## Homo sapiens A0A140VJL0 (3-hydroxyisobutyryl-CoA hydrolase, mitochondrial)

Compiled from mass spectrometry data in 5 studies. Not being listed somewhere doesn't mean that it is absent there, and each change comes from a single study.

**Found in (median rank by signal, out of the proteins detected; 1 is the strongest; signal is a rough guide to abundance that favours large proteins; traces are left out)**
• liver microtissues [no. 350 of 1300 (1 study)]
• blood platelets [no. 1600 of 4100 (1 study)]
• coronary artery smooth muscle cells [no. 2400 of 3600 (2 studies, 2300 to 2500)]
• T24 cells [no. 3100 of 5700 (1 study)]